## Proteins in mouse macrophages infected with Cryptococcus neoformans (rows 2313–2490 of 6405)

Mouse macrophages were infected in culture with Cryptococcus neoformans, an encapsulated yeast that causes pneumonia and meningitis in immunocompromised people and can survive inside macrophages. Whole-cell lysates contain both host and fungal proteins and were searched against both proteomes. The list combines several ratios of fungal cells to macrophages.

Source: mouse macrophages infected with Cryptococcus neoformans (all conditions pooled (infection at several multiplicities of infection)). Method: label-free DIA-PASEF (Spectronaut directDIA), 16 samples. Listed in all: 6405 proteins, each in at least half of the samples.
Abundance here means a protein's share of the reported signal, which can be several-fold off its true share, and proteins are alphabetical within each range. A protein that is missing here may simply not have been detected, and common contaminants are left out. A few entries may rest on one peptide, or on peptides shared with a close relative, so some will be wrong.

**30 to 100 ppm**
gene	protein	matched_species
Abi2	Abl interactor 2	Mus musculus
Acap2	Arf-GAP with coiled-coil, ANK repeat and PH domain-containing protein 2	Mus musculus
Afg2a	ATPase family gene 2 protein homolog A	Mus musculus
Aldh1l2	Mitochondrial 10-formyltetrahydrofolate dehydrogenase	Mus musculus
Angel2	Protein angel homolog 2	Mus musculus
Ankrd17	Ankyrin repeat domain-containing protein 17	Mus musculus
Atl3	Atlastin-3	Mus musculus
Auh	Methylglutaconyl-CoA hydratase, mitochondrial	Mus musculus
Bag1	BAG family molecular chaperone regulator 1	Mus musculus
Bak1	Bcl-2 homologous antagonist/killer	Mus musculus
Birc6	Dual E2 ubiquitin-conjugating enzyme/E3 ubiquitin-protein ligase BIRC6	Mus musculus
Bnip1	Vesicle transport protein SEC20	Mus musculus
Bola1	BolA-like protein 1	Mus musculus
Btf3	Transcription factor BTF3	Mus musculus
Capn1	Calpain-1 catalytic subunit	Mus musculus
Casp9	Caspase-9	Mus musculus
Ccdc91	Coiled-coil domain-containing protein 91	Mus musculus
Cd84	SLAM family member 5	Mus musculus
Cdk6	Cyclin-dependent kinase 6	Mus musculus
Clpb	Mitochondrial disaggregase	Mus musculus
CNA01160	LSDR, putative	Cryptococcus neoformans
CNA01260	Expressed protein	Cryptococcus neoformans
CNA04050	Elongation factor 1-gamma (Ef-1-gamma), putative	Cryptococcus neoformans
CNA05160	Expressed protein	Cryptococcus neoformans
CNA07570	60s ribosomal protein l27, putative	Cryptococcus neoformans
CNB00300	Fructose-bisphosphate aldolase	Cryptococcus neoformans
CNB03630	Uncharacterized protein	Cryptococcus neoformans
CNC02530	Expressed protein	Cryptococcus neoformans
CNC05530	Cytoplasm protein, putative	Cryptococcus neoformans
CND02280	Oxidoreductase, putative	Cryptococcus neoformans
CND03460	Large ribosomal subunit protein uL15/eL18 domain-containing protein	Cryptococcus neoformans
CNE04440	Nucleosome assembly protein I, putative	Cryptococcus neoformans
CNF01790	60s ribosomal protein l33-b, putative	Cryptococcus neoformans
CNF02480	Ketol-acid reductoisomerase, mitochondrial	Cryptococcus neoformans
CNG04470	Inhibitor I9 domain-containing protein	Cryptococcus neoformans
CNK01080	Wos2 protein (p21), putative	Cryptococcus neoformans
CNL06460	UDP-glucose 6-dehydrogenase	Cryptococcus neoformans
CNM00360	Aspartate aminotransferase	Cryptococcus neoformans
Commd5	COMM domain-containing protein 5	Mus musculus
Comtd1	Catechol O-methyltransferase domain-containing protein 1	Mus musculus
Cpd	Carboxypeptidase D	Mus musculus
Cpped1	Serine/threonine-protein phosphatase CPPED1	Mus musculus
Crkl	Crk-like protein	Mus musculus
Cryl1	Lambda-crystallin homolog	Mus musculus
Ctnnbl1	Beta-catenin-like protein 1	Mus musculus
Ctr9	RNA polymerase-associated protein CTR9 homolog	Mus musculus
Cyth4	Cytohesin-4	Mus musculus
Dda1	DET1- and DDB1-associated protein 1	Mus musculus
Ddi2	Protein DDI1 homolog 2	Mus musculus
Degs1	Sphingolipid delta(4)-desaturase DES1	Mus musculus
Diaph1	Protein diaphanous homolog 1	Mus musculus
Dnajc24	DnaJ homolog subfamily C member 24	Mus musculus
Dnase2	Deoxyribonuclease-2-alpha	Mus musculus
Dock7	Dedicator of cytokinesis protein 7	Mus musculus
Edc3	Enhancer of mRNA-decapping protein 3	Mus musculus
Eef1akmt4	EEF1A lysine methyltransferase 4	Mus musculus
Ensa	Alpha-endosulfine	Mus musculus
Ephx1	Epoxide hydrolase 1	Mus musculus
Esf1	ESF1 homolog	Mus musculus
Fer	Tyrosine-protein kinase Fer	Mus musculus
Fgf2	Fibroblast growth factor 2	Mus musculus
Fkbp5	Peptidyl-prolyl cis-trans isomerase FKBP5	Mus musculus
Fnbp4	Formin-binding protein 4	Mus musculus
Fyttd1	UAP56-interacting factor	Mus musculus
Gadd45gip1	Large ribosomal subunit protein mL64	Mus musculus
Gale	UDP-glucose 4-epimerase	Mus musculus
Gga1	ADP-ribosylation factor-binding protein GGA1	Mus musculus
Gne	Bifunctional UDP-N-acetylglucosamine 2-epimerase/N-acetylmannosamine kinase	Mus musculus
Gtf3c4	General transcription factor 3C polypeptide 4	Mus musculus
Guf1	Translation factor Guf1, mitochondrial	Mus musculus
Hdac2	Histone deacetylase 2	Mus musculus
Herc4	Probable E3 ubiquitin-protein ligase HERC4	Mus musculus
Htatip2	Protein HTATIP2	Mus musculus
Igbp1	Immunoglobulin-binding protein 1	Mus musculus
Ilk	Scaffold protein ILK	Mus musculus
Imp3	U3 small nucleolar ribonucleoprotein protein IMP3	Mus musculus
Kri1	Protein KRI1 homolog	Mus musculus
Lamtor2	Ragulator complex protein LAMTOR2	Mus musculus
Lrpap1	Alpha-2-macroglobulin receptor-associated protein	Mus musculus
Lyrm4	LYR motif-containing protein 4	Mus musculus
Lztfl1	Leucine zipper transcription factor-like protein 1	Mus musculus
M6pr	Cation-dependent mannose-6-phosphate receptor	Mus musculus
Map3k4	Mitogen-activated protein kinase kinase kinase 4	Mus musculus
Max	Protein max	Mus musculus
MBF1	Multiprotein-bridging factor 1	Cryptococcus neoformans
Mdc1	Mediator of DNA damage checkpoint protein 1	Mus musculus
Mesd	LRP chaperone MESD	Mus musculus
Mlh1	DNA mismatch repair protein Mlh1	Mus musculus
Mov10	Putative helicase MOV-10	Mus musculus
Mrpl16	Large ribosomal subunit protein uL16m	Mus musculus
Mrpl24	Large ribosomal subunit protein uL24m	Mus musculus
Mrpl9	Large ribosomal subunit protein bL9m	Mus musculus
Mrps11	Small ribosomal subunit protein uS11m	Mus musculus
Mrps18b	Small ribosomal subunit protein mS40	Mus musculus
Mrps26	Small ribosomal subunit protein mS26	Mus musculus
Mrps35	Small ribosomal subunit protein mS35	Mus musculus
Mrtfb	Myocardin-related transcription factor B	Mus musculus
Naa20	N-alpha-acetyltransferase 20	Mus musculus
Napg	Gamma-soluble NSF attachment protein	Mus musculus
Ncbp2	Nuclear cap-binding protein subunit 2	Mus musculus
Ndufb3	NADH dehydrogenase [ubiquinone] 1 beta subcomplex subunit 3	Mus musculus
Ndufb5	NADH dehydrogenase [ubiquinone] 1 beta subcomplex subunit 5, mitochondrial	Mus musculus
Ngdn	Neuroguidin	Mus musculus
Nherf1	Na(+)/H(+) exchange regulatory cofactor NHE-RF1	Mus musculus
Nisch	Nischarin	Mus musculus
Noc3l	Nucleolar complex protein 3 homolog	Mus musculus
Nol10	Nucleolar protein 10	Mus musculus
Nudt2	Bis(5'-nucleosyl)-tetraphosphatase [asymmetrical]	Mus musculus
Nup188	Nucleoporin NUP188	Mus musculus
Nup58	Nucleoporin p58/p45	Mus musculus
Orc2	Origin recognition complex subunit 2	Mus musculus
Osgep	tRNA N6-adenosine threonylcarbamoyltransferase	Mus musculus
Parvg	Gamma-parvin	Mus musculus
Pbk	Lymphokine-activated killer T-cell-originated protein kinase	Mus musculus
Pcmt1	Protein-L-isoaspartate(D-aspartate) O-methyltransferase	Mus musculus
Pi4ka	Phosphatidylinositol 4-kinase alpha	Mus musculus
Plekho2	Pleckstrin homology domain-containing family O member 2	Mus musculus
Plod3	Multifunctional procollagen lysine hydroxylase and glycosyltransferase LH3	Mus musculus
Pmvk	Phosphomevalonate kinase	Mus musculus
Pon2	Serum paraoxonase/arylesterase 2	Mus musculus
Ppif	Peptidyl-prolyl cis-trans isomerase F, mitochondrial	Mus musculus
Ppp1r18	Phostensin	Mus musculus
Ppp2r5e	Serine/threonine-protein phosphatase 2A 56 kDa regulatory subunit epsilon isoform	Mus musculus
Ppp3cb	Serine/threonine-protein phosphatase 2B catalytic subunit beta isoform	Mus musculus
Praf2	PRA1 family protein 2	Mus musculus
Prim2	DNA primase large subunit	Mus musculus
Prmt7	Protein arginine N-methyltransferase 7	Mus musculus
Psmb9	Proteasome subunit beta type-9	Mus musculus
Ptpn23	Tyrosine-protein phosphatase non-receptor type 23	Mus musculus
Ptpra	Receptor-type tyrosine-protein phosphatase alpha	Mus musculus
Ptrhd1	Putative peptidyl-tRNA hydrolase PTRHD1	Mus musculus
Pum3	Pumilio homolog 3	Mus musculus
Purb	Transcriptional regulator protein Pur-beta	Mus musculus
R3hcc1	R3H and coiled-coil domain-containing protein 1	Mus musculus
Rab32	Ras-related protein Rab-32	Mus musculus
Rad21	Double-strand-break repair protein rad21 homolog	Mus musculus
Rap1gds1	Rap1 GTPase-GDP dissociation stimulator 1	Mus musculus
Rbm38	RNA-binding protein 38	Mus musculus
Rbm7	RNA-binding protein 7	Mus musculus
Rexo4	RNA exonuclease 4	Mus musculus
Rnf40	E3 ubiquitin-protein ligase BRE1B	Mus musculus
Rprd1b	Regulation of nuclear pre-mRNA domain-containing protein 1B	Mus musculus
Sar1b	Small COPII coat GTPase SAR1B	Mus musculus
Scamp4	Secretory carrier-associated membrane protein 4	Mus musculus
Scn10a	Sodium channel protein type 10 subunit alpha	Mus musculus
Sec61b	Protein transport protein Sec61 subunit beta	Mus musculus
Setd3	Actin-histidine N-methyltransferase	Mus musculus
Smap1	Stromal membrane-associated protein 1	Mus musculus
Smarcd1	SWI/SNF-related matrix-associated actin-dependent regulator of chromatin subfamily D member 1	Mus musculus
Snx4	Sorting nexin-4	Mus musculus
Sp110	Sp110 nuclear body protein	Mus musculus
Strn	Striatin	Mus musculus
Strn4	Striatin-4	Mus musculus
Surf6	Surfeit locus protein 6	Mus musculus
Tfip11	Tuftelin-interacting protein 11	Mus musculus
Tmem11	Transmembrane protein 11, mitochondrial	Mus musculus
Tmem214	Transmembrane protein 214	Mus musculus
Tmem43	Transmembrane protein 43	Mus musculus
Tom1l2	TOM1-like protein 2	Mus musculus
Tomm5	Mitochondrial import receptor subunit TOM5 homolog	Mus musculus
Trappc3	Trafficking protein particle complex subunit 3	Mus musculus
Trmt10c	tRNA methyltransferase 10 homolog C	Mus musculus
Trmt61a	tRNA (adenine(58)-N(1))-methyltransferase catalytic subunit TRMT61A	Mus musculus
Tsr2	Pre-rRNA-processing protein TSR2 homolog	Mus musculus
Tubb2b	Tubulin beta-2B chain	Mus musculus
U2surp	U2 snRNP-associated SURP motif-containing protein	Mus musculus
Ube2a	Ubiquitin-conjugating enzyme E2 A	Mus musculus
Ube2d1	Ubiquitin-conjugating enzyme E2 D1	Mus musculus
Ube2o	(E3-independent) E2 ubiquitin-conjugating enzyme UBE2O	Mus musculus
Ubqln4	Ubiquilin-4	Mus musculus
Vcpip1	Deubiquitinating protein VCPIP1	Mus musculus
Washc2	WASH complex subunit 2	Mus musculus
Wdfy1	WD repeat and FYVE domain-containing protein 1	Mus musculus
Wdr81	WD repeat-containing protein 81	Mus musculus
Wdr82	WD repeat-containing protein 82	Mus musculus
Wiz	Protein Wiz	Mus musculus
Xrcc1	DNA repair protein XRCC1	Mus musculus
Znf207	BUB3-interacting and GLEBS motif-containing protein ZNF207	Mus musculus